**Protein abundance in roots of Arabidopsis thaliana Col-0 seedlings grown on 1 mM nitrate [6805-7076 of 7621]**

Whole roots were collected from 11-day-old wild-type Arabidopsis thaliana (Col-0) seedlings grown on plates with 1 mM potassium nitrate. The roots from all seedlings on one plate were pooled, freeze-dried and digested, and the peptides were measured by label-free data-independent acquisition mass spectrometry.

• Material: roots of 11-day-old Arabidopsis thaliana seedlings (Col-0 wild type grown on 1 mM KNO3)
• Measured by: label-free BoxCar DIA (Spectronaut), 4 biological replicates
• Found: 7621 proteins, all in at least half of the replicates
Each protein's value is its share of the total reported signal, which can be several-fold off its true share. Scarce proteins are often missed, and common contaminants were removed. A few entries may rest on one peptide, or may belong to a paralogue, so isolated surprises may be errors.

| Rank | Symbol | Description | Abundance (ppm) |
| --- | --- | --- | --- |
| 6805 | At5g06770 | Zinc finger CCCH domain-containing protein 52 | 2.2 |
| 6806 | At3g62580 | Late embryogenesis abundant protein (LEA) family protein | 2.2 |
| 6807 | CXE1 | Probable carboxylesterase 1 | 2.2 |
| 6808 | At3g17160 | At3g17160 | 2.2 |
| 6809 | TRX4 | Thioredoxin H4 | 2.2 |
| 6810 | At3g25840 | Protein kinase superfamily protein | 2.1 |
| 6811 | QKY | Protein QUIRKY | 2.1 |
| 6812 | CRRSP55 | Cysteine-rich repeat secretory protein 55 | 2.1 |
| 6813 | At1g63400 | Pentatricopeptide repeat-containing protein At1g63400 | 2.1 |
| 6814 | TAF5 | Transcription initiation factor TFIID subunit 5 | 2.1 |
| 6815 | RBP47C' | Polyadenylate-binding protein RBP47C' | 2.1 |
| 6816 | BHLH7 | Transcription factor bHLH7 | 2.1 |
| 6817 | ADA2A | Transcriptional adapter ADA2a | 2.1 |
| 6818 | At5g13390 | no exine formation 1 | 2.1 |
| 6819 | RMD5 | Protein RMD5 homolog | 2.1 |
| 6820 | GT14 | Probable xyloglucan galactosyltransferase GT14 | 2.1 |
| 6821 | At4g21140 | copper ion-binding protein | 2.1 |
| 6822 | HMG2 | 3-hydroxy-3-methylglutaryl-coenzyme A reductase 2 | 2.1 |
| 6823 | MPK17 | Mitogen-activated protein kinase 17 | 2.1 |
| 6824 | At1g62870 | F16P17.2 protein | 2.1 |
| 6825 | GINS2 | DNA replication complex GINS protein PSF2 | 2.1 |
| 6826 | At5g08250 | Cytochrome P450 superfamily protein | 2.1 |
| 6827 | GK-1 | Guanylate kinase 1 | 2.1 |
| 6828 | STIPL1 | Septin and tuftelin-interacting protein 1 homolog 1 | 2.1 |
| 6829 | FMOGS-OX3 | Flavin-containing monooxygenase FMO GS-OX3 | 2.1 |
| 6830 | KINUB | Kinesin-like protein KIN-UB | 2.1 |
| 6831 | AUG7 | AUGMIN subunit 7 | 2.1 |
| 6832 | MEB2 | Membrane protein of ER body 2 | 2 |
| 6833 | FBL10 | F-box/LRR-repeat protein 10 | 2 |
| 6834 | At1g23330 | alpha/beta-Hydrolases superfamily protein | 2 |
| 6835 | SKIP5 | F-box protein SKIP5 | 2 |
| 6836 | SBT1.5 | Subtilisin-like protease SBT1.5 | 2 |
| 6837 | UGT78D1 | Flavonol-3-O-rhamnosyltransferase | 2 |
| 6838 | AT5G42830 | HXXXD-type acyl-transferase family protein | 2 |
| 6839 | CYP71A13 | Indoleacetaldoxime dehydratase | 2 |
| 6840 | MTA | N(6)-adenosine-methyltransferase MT-A70-like | 2 |
| 6841 | LCD | L-cysteine desulfhydrase | 2 |
| 6842 | UPS5 | Ureide permease 5 | 2 |
| 6843 | At3g15358 | transmembrane protein | 2 |
| 6844 | MPK7 | Mitogen-activated protein kinase 7 | 2 |
| 6845 | CAT8 | Cationic amino acid transporter 8, vacuolar | 2 |
| 6846 | RWA4 | Protein REDUCED WALL ACETYLATION 4 | 2 |
| 6847 | CLC-D | Chloride channel protein CLC-d | 2 |
| 6848 | At3g25510 | disease resistance protein (TIR-NBS-LRR class) family protein | 2 |
| 6849 | At4g27400 | Late embryogenesis abundant (LEA) protein-like protein | 2 |
| 6850 | NEK5 | Serine/threonine-protein kinase Nek5 | 2 |
| 6851 | MSD2 | Superoxide dismutase [Mn] 2, mitochondrial | 2 |
| 6852 | At1g10410 | CW14 protein (DUF1336) | 2 |
| 6853 | OFUT36 | O-fucosyltransferase 36 | 2 |
| 6854 | PAE8 | Pectin acetylesterase 8 | 2 |
| 6855 | APUM23 | Pumilio homolog 23 | 2 |
| 6856 | AT5G53440 | LOW protein | 2 |
| 6857 | CKL3 | Casein kinase 1-like protein 3 | 2 |
| 6858 | NUDT24 | Nudix hydrolase 24, chloroplastic | 2 |
| 6859 | PBL2 | Probable serine/threonine-protein kinase PBL2 | 1.9 |
| 6860 | At2g40570 | initiator tRNA phosphoribosyl transferase family protein | 1.9 |
| 6861 | RH24 | DEAD-box ATP-dependent RNA helicase 24 | 1.9 |
| 6862 | At2g17110 | DNA-directed RNA polymerase subunit beta%2C putative (DUF630 and DUF632) | 1.9 |
| 6863 | HEMA1 | Glutamyl-tRNA reductase 1, chloroplastic | 1.9 |
| 6864 | GSTF13 | Glutathione S-transferase F13 | 1.9 |
| 6865 | CBSX6 | CBS domain-containing protein CBSX6 | 1.9 |
| 6866 | CKL1 | Casein kinase 1-like protein 1 | 1.9 |
| 6867 | At5g40080 | Mitochondrial ribosomal protein L27 | 1.9 |
| 6868 | ICMEL1 | Probable isoprenylcysteine alpha-carbonyl methylesterase ICMEL1 | 1.9 |
| 6869 | At1g16860 | Uncharacterized membrane protein At1g16860 | 1.9 |
| 6870 | CHR24 | Protein CHROMATIN REMODELING 24 | 1.9 |
| 6871 | At3g54680 | proteophosphoglycan-like protein | 1.9 |
| 6872 | SECA2 | Protein translocase subunit SECA2, chloroplastic | 1.9 |
| 6873 | At5g05220 | AT5g05220/K18I23_2 | 1.9 |
| 6874 | TTG1 | Protein TRANSPARENT TESTA GLABRA 1 | 1.9 |
| 6875 | At2g48080 | oxidoreductase%2C 2OG-Fe(II) oxygenase family protein | 1.9 |
| 6876 | AT3G56750 | plant/protein | 1.9 |
| 6877 | At4g10970 | ribosome maturation factor | 1.9 |
| 6878 | NHL10 | NDR1/HIN1-like protein 10 | 1.9 |
| 6879 | At3g07000 | Cysteine/Histidine-rich C1 domain family protein | 1.9 |
| 6880 | PRMT12 | Probable protein arginine N-methyltransferase 1.2 | 1.9 |
| 6881 | AT1G45688 | transmembrane protein | 1.9 |
| 6882 | ARAC1 | Rac-like GTP-binding protein ARAC1 | 1.9 |
| 6883 | COBL5 | COBRA-like protein 5 | 1.8 |
| 6884 | NRT2.4 | High affinity nitrate transporter 2.4 | 1.8 |
| 6885 | At5g42470 | BRCA1-A complex subunit BRE-like protein | 1.8 |
| 6886 | MBD11 | Methyl-CpG-binding domain-containing protein 11 | 1.8 |
| 6887 | CHX6b | Cation/H(+) antiporter 6B | 1.8 |
| 6888 | LIG4 | DNA ligase 4 | 1.8 |
| 6889 | RSZ21 | Serine/arginine-rich splicing factor RSZ21 | 1.8 |
| 6890 | PSI2 | Protein PSK SIMULATOR 2 | 1.8 |
| 6891 | At1g61550 | G-type lectin S-receptor-like serine/threonine-protein kinase At1g61550 | 1.8 |
| 6892 | At5g15760 | Small ribosomal subunit protein cS23y | 1.8 |
| 6893 | ARP5 | Actin-related protein 5 | 1.8 |
| 6894 | OBE4 | Protein OBERON 4 | 1.8 |
| 6895 | At1g54770 | Fcf2 pre-rRNA processing protein | 1.8 |
| 6896 | AT5G43310 | COP1-interacting protein-like protein | 1.8 |
| 6897 | At4g08455 | BTB/POZ domain-containing protein At4g08455 | 1.8 |
| 6898 | UCH3 | Ubiquitin carboxyl-terminal hydrolase 3 | 1.8 |
| 6899 | At1g58400 | Putative disease resistance protein At1g58400 | 1.8 |
| 6900 | AT1G04130 | Tetratricopeptide repeat (TPR)-like superfamily protein | 1.8 |
| 6901 | CYP78A6 | Cytochrome P450 78A6 | 1.8 |
| 6902 | At2g48100 | Exonuclease family protein | 1.8 |
| 6903 | At2g27770 | DUF868 family protein (DUF868) | 1.8 |
| 6904 | At2g16300 | F-box protein At2g16300 | 1.8 |
| 6905 | KIN7C | Kinesin-like protein KIN-7C, mitochondrial | 1.8 |
| 6906 | At1g75560 | zinc knuckle (CCHC-type) family protein | 1.8 |
| 6907 | At1g17330 | Metal-dependent phosphohydrolase | 1.8 |
| 6908 | ERDJ2B | DnaJ protein ERDJ2B | 1.8 |
| 6909 | At1g32730 | electron carrier/iron ion-binding protein | 1.8 |
| 6910 | At2g35900 | Mal d 1-associated protein | 1.8 |
| 6911 | CPK17 | Calcium-dependent protein kinase 17 | 1.8 |
| 6912 | At1g16810 | 7-dehydrocholesterol reductase-like protein | 1.8 |
| 6913 | AATL1 | Lysine histidine transporter-like 8 | 1.8 |
| 6914 | AT3G15480 | fiber (DUF1218) | 1.8 |
| 6915 | ECI3 | Enoyl-CoA delta isomerase 3 | 1.7 |
| 6916 | SYP43 | Syntaxin-43 | 1.7 |
| 6917 | rpoB | DNA-directed RNA polymerase subunit beta | 1.7 |
| 6918 | RTM2 | Protein RESTRICTED TEV MOVEMENT 2 | 1.7 |
| 6919 | UBP2 | Ubiquitin carboxyl-terminal hydrolase 2 | 1.7 |
| 6920 | BET12 | Bet1-like SNARE 1-2 | 1.7 |
| 6921 | At1g09910 | Rhamnogalacturonate lyase family protein | 1.7 |
| 6922 | At5g11230 | Probable sugar phosphate/phosphate translocator At5g11230 | 1.7 |
| 6923 | KAKU4 | Protein KAKU4 | 1.7 |
| 6924 | DALL4 | Phospholipase A1-Igamma1, chloroplastic | 1.7 |
| 6925 | At2g37680 | glucose-induced degradation-like protein | 1.7 |
| 6926 | At1g54730 | Sugar transporter ERD6-like 5 | 1.7 |
| 6927 | OVA6 | Proline--tRNA ligase, chloroplastic/mitochondrial | 1.7 |
| 6928 | PMEI11 | Pectinesterase inhibitor 11 | 1.7 |
| 6929 | ROPGAP5 | Rho GTPase-activating protein 5 | 1.7 |
| 6930 | HSFA4A | Heat stress transcription factor A-4a | 1.7 |
| 6931 | RDM16 | Protein RDM16 | 1.7 |
| 6932 | VPS3 | Vacuolar sorting protein 3 | 1.7 |
| 6933 | At2g32450 | Uncharacterized TPR repeat-containing protein At2g32450 | 1.7 |
| 6934 | SG1 | protein SLOW GREEN 1, chloroplastic | 1.6 |
| 6935 | SMO1-1 | Methylsterol monooxygenase 1-1 | 1.6 |
| 6936 | At5g61450 | P-loop containing nucleoside triphosphate hydrolases superfamily protein | 1.6 |
| 6937 | At5g14450 | GDSL esterase/lipase At5g14450 | 1.6 |
| 6938 | AHL13 | AT-hook motif nuclear-localized protein 13 | 1.6 |
| 6939 | At5g14720 | Protein kinase superfamily protein | 1.6 |
| 6940 | TMN8 | Transmembrane 9 superfamily member 8 | 1.6 |
| 6941 | CPX2 | Coproporphyrinogen-III oxidase 2, chloroplastic | 1.6 |
| 6942 | At3g17675 | Cupredoxin superfamily protein | 1.6 |
| 6943 | At5g05100 | Single-stranded nucleic acid binding R3H protein | 1.6 |
| 6944 | CID3 | Polyadenylate-binding protein-interacting protein 3 | 1.6 |
| 6945 | At1g31760 | SWIB/MDM2 domain superfamily protein | 1.6 |
| 6946 | TPK5 | Two-pore potassium channel 5 | 1.6 |
| 6947 | CBSDUF3 | DUF21 domain-containing protein At2g14520 | 1.6 |
| 6948 | ACL5 | Thermospermine synthase ACAULIS5 | 1.6 |
| 6949 | PAPS4 | Nuclear poly(A) polymerase 4 | 1.6 |
| 6950 | At1g09800 | Pseudouridine synthase family protein | 1.6 |
| 6951 | At3g48940 | Remorin family protein | 1.6 |
| 6952 | TGA10 | Transcription factor TGA10 | 1.6 |
| 6953 | OR | Protein ORANGE, chloroplastic | 1.6 |
| 6954 | At5g59410 | Rab5-interacting family protein | 1.5 |
| 6955 | At2g39410 | alpha/beta-Hydrolases superfamily protein | 1.5 |
| 6956 | At1g67060 | peptidase M50B-like protein | 1.5 |
| 6957 | At1g11240 | ribosomal RNA-processing protein | 1.5 |
| 6958 | PAIPP2 | Protein PARALOG OF AIPP2 | 1.5 |
| 6959 | RPL6 | Large ribosomal subunit protein uL6c | 1.5 |
| 6960 | At2g01070 | Lung seven transmembrane receptor family protein | 1.5 |
| 6961 | CYP75B1 | Flavonoid 3'-monooxygenase | 1.5 |
| 6962 | PAP10 | Purple acid phosphatase 10 | 1.5 |
| 6963 | LSG1-2 | GTPase LSG1-2 | 1.5 |
| 6964 | At3g58240 | MATH domain and coiled-coil domain-containing protein At3g58240 | 1.5 |
| 6965 | At1g29350 | RNA polymerase II degradation factor-like protein (DUF1296) | 1.5 |
| 6966 | At4g02220 | zinc finger (MYND type) family protein / programmed cell death 2 C-terminal domain-containing protein | 1.5 |
| 6967 | At4g23530 | ROH1%2C putative (DUF793) | 1.5 |
| 6968 | NCER1 | Neutral ceramidase 1 | 1.5 |
| 6969 | ACD11 | Accelerated cell death 11 | 1.5 |
| 6970 | GID8 | Protein GID8 homolog | 1.5 |
| 6971 | PBE2 | Proteasome subunit beta type-5-B | 1.5 |
| 6972 | At1g12930 | ARM repeat superfamily protein | 1.5 |
| 6973 | TGA3 | Transcription factor TGA3 | 1.5 |
| 6974 | TPPG | Probable trehalose-phosphate phosphatase G | 1.5 |
| 6975 | MCTP5 | Multiple C2 domain and transmembrane region protein 5 | 1.5 |
| 6976 | At3g13410 | 2-C-methyl-D-erythritol 4-phosphate cytidylyltransferase | 1.5 |
| 6977 | NLP1 | Protein NLP1 | 1.5 |
| 6978 | BHLH149 | Transcription factor bHLH149 | 1.5 |
| 6979 | CRWN2 | Protein CROWDED NUCLEI 2 | 1.5 |
| 6980 | At2g44770 | ELMO/CED-12 family protein | 1.5 |
| 6981 | ICR3 | Interactor of constitutive active ROPs 3 | 1.5 |
| 6982 | LTPG14 | Non-specific lipid transfer protein GPI-anchored 14 | 1.5 |
| 6983 | LUG | Transcriptional corepressor LEUNIG | 1.4 |
| 6984 | OBE1 | Protein OBERON 1 | 1.4 |
| 6985 | At2g24530 | transcriptional regulator of RNA polII%2C SAGA%2C subunit | 1.4 |
| 6986 | At5g48900 | Probable pectate lyase 20 | 1.4 |
| 6987 | ADA2B | Transcriptional adapter ADA2b | 1.4 |
| 6988 | GGCT2;3 | Gamma-glutamylcyclotransferase 2-3 | 1.4 |
| 6989 | At5g64160 | plant/protein | 1.4 |
| 6990 | HNL | Alpha-hydroxynitrile lyase | 1.4 |
| 6991 | SUD1 | Probable E3 ubiquitin ligase SUD1 | 1.4 |
| 6992 | AMT1-2 | Ammonium transporter 1 member 2 | 1.4 |
| 6993 | At2g15500 | RNA-binding protein | 1.4 |
| 6994 | At4g01410 | Late embryogenesis abundant (LEA) hydroxyproline-rich glycoprotein family | 1.4 |
| 6995 | SYP123 | Syntaxin-123 | 1.4 |
| 6996 | UGT71B6 | UDP-glycosyltransferase 71B6 | 1.4 |
| 6997 | CYP57 | Peptidyl-prolyl cis-trans isomerase CYP57 | 1.4 |
| 6998 | ICR1 | Interactor of constitutive active ROPs 1 | 1.4 |
| 6999 | At3g27520 | cryptic loci regulator | 1.4 |
| 7000 | At2g02160 | Zinc finger CCCH domain-containing protein 17 | 1.4 |
| 7001 | At5g40520 | DNA double-strand break repair protein | 1.4 |
| 7002 | ABCG29 | ABC transporter G family member 29 | 1.4 |
| 7003 | GRXC1 | Glutaredoxin-C1 | 1.4 |
| 7004 | At5g19300 | methyltransferase C9orf114 protein | 1.4 |
| 7005 | GTE7 | Transcription factor GTE7 | 1.4 |
| 7006 | FOLT1 | Folate transporter 1, chloroplastic | 1.4 |
| 7007 | NUDT2 | Nudix hydrolase 2 | 1.4 |
| 7008 | At4g34880 | Probable amidase At4g34880 | 1.4 |
| 7009 | HPTG1 | Hydroxyproline O-galactosyltransferase HPGT1 | 1.4 |
| 7010 | MORF6 | Multiple organellar RNA editing factor 6, mitochondrial | 1.4 |
| 7011 | ULP2B | Probable ubiquitin-like-specific protease 2B | 1.4 |
| 7012 | FLOT1 | Flotillin-like protein 1 | 1.4 |
| 7013 | LIP2 | Octanoyltransferase LIP2, mitochondrial | 1.4 |
| 7014 | At5g37690 | GDSL esterase/lipase At5g37690 | 1.4 |
| 7015 | MED28 | Mediator of RNA polymerase II transcription subunit 28 | 1.4 |
| 7016 | At2g03140 | alpha/beta-Hydrolases superfamily protein | 1.4 |
| 7017 | OSCA2.3 | Hyperosmolality-gated Ca2+ permeable channel 2.3 | 1.4 |
| 7018 | At2g23530 | Zinc-finger domain of monoamine-oxidase A repressor R1 | 1.3 |
| 7019 | At2g16660 | Major facilitator superfamily protein | 1.3 |
| 7020 | At2g24280 | alpha/beta-Hydrolases superfamily protein | 1.3 |
| 7021 | FRS6 | Protein FAR1-RELATED SEQUENCE 6 | 1.3 |
| 7022 | AT3G43280 | hypothetical protein | 1.3 |
| 7023 | AT3G43590 | zinc knuckle (CCHC-type) family protein | 1.3 |
| 7024 | At2g02590 | small multi-drug export protein | 1.3 |
| 7025 | PCK2 | Phosphoenolpyruvate carboxykinase (ATP) 2 | 1.3 |
| 7026 | HMGB1 | High mobility group B protein 1 | 1.3 |
| 7027 | NFXL2 | NF-X1-type zinc finger protein NFXL2 | 1.3 |
| 7028 | IBR5 | Protein-tyrosine-phosphatase IBR5 | 1.3 |
| 7029 | SCAB1 | Stomatal closure-related actin-binding protein 1 | 1.3 |
| 7030 | At1g55340 | Uncharacterized protein | 1.3 |
| 7031 | NPF7.3 | Protein NRT1/ PTR FAMILY 7.3 | 1.3 |
| 7032 | At2g33435 | RNA-binding (RRM/RBD/RNP motifs) family protein | 1.3 |
| 7033 | CBSX1 | CBS domain-containing protein CBSX1, chloroplastic | 1.3 |
| 7034 | At2g39805 | Integral membrane Yip1 family protein | 1.3 |
| 7035 | ARP | DNA-(apurinic or apyrimidinic site) endonuclease, chloroplastic | 1.3 |
| 7036 | AT3G18035 | winged-helix DNA-binding transcription factor family protein | 1.3 |
| 7037 | MSL4 | Mechanosensitive ion channel protein 4 | 1.3 |
| 7038 | GLIP1 | GDSL esterase/lipase 1 | 1.3 |
| 7039 | At1g27430 | GYF domain-containing protein | 1.3 |
| 7040 | At5g39900 | Translation factor GUF1 homolog, mitochondrial | 1.3 |
| 7041 | At5g09620 | Octicosapeptide/Phox/Bem1p family protein | 1.3 |
| 7042 | CDKE-1 | Cyclin-dependent kinase E-1 | 1.3 |
| 7043 | CDKD-3 | Cyclin-dependent kinase D-3 | 1.2 |
| 7044 | UBC15 | Ubiquitin-conjugating enzyme 15 | 1.2 |
| 7045 | BDG3 | Probable lysophospholipase BODYGUARD 3 | 1.2 |
| 7046 | MSL5 | Mechanosensitive ion channel protein 5 | 1.2 |
| 7047 | PIRL5 | Plant intracellular Ras-group-related LRR protein 5 | 1.2 |
| 7048 | At4g36520 | Chaperone DnaJ-domain superfamily protein | 1.2 |
| 7049 | At5g15220 | Ribosomal protein L27 family protein | 1.2 |
| 7050 | At4g22513 | Bifunctional inhibitor/lipid-transfer protein/seed storage 2S albumin superfamily protein | 1.2 |
| 7051 | At1g09195 | Ppx-GppA phosphatase | 1.2 |
| 7052 | NCS6 | Cytoplasmic tRNA 2-thiolation protein 1 | 1.2 |
| 7053 | AE7 | Protein AE7 | 1.2 |
| 7054 | At1g63210 | Transcription elongation factor SPT6-like | 1.2 |
| 7055 | SULTR4;2 | Probable sulfate transporter 4.2 | 1.2 |
| 7056 | VPS28-1 | Vacuolar protein sorting-associated protein 28 homolog 1 | 1.2 |
| 7057 | At3g10980 | PLAC8 family protein | 1.2 |
| 7058 | At3g59480 | Probable fructokinase-4 | 1.2 |
| 7059 | At3g50560 | NAD(P)-binding Rossmann-fold superfamily protein | 1.2 |
| 7060 | CPN60A2 | Chaperonin 60 subunit alpha 2, chloroplastic | 1.2 |
| 7061 | VTE1 | Tocopherol cyclase, chloroplastic | 1.2 |
| 7062 | At1g16750 | GPI-anchored adhesin-like protein%2C putative (Protein of unknown function%2C DUF547) | 1.2 |
| 7063 | At5g66010 | RNA-binding (RRM/RBD/RNP motifs) family protein | 1.2 |
| 7064 | At5g14240 | Thioredoxin superfamily protein | 1.2 |
| 7065 | AGD14 | Probable ADP-ribosylation factor GTPase-activating protein AGD14 | 1.2 |
| 7066 | RDL3 | Probable cysteine protease RDL3 | 1.2 |
| 7067 | At2g34220 | ubiquitin carboxyl-terminal hydrolase-like protein%2C putative (DUF627 and DUF629) | 1.2 |
| 7068 | At5g09450 | Pentatricopeptide repeat-containing protein At5g09450, mitochondrial | 1.2 |
| 7069 | ENODL18 | Early nodulin-like protein 18 | 1.2 |
| 7070 | At4g04180 | P-loop containing nucleoside triphosphate hydrolases superfamily protein | 1.2 |
| 7071 | ACER | Alkaline ceramidase | 1.2 |
| 7072 | SWA1 | Protein SLOW WALKER 1 | 1.1 |
| 7073 | CID10 | Polyadenylate-binding protein-interacting protein 10 | 1.1 |
| 7074 | AT5G50340 | DNA repair protein RadA-like protein | 1.1 |
| 7075 | At5g03700 | PAN domain-containing protein At5g03700 | 1.1 |
| 7076 | MKK3 | Mitogen-activated protein kinase kinase 3 | 1.1 |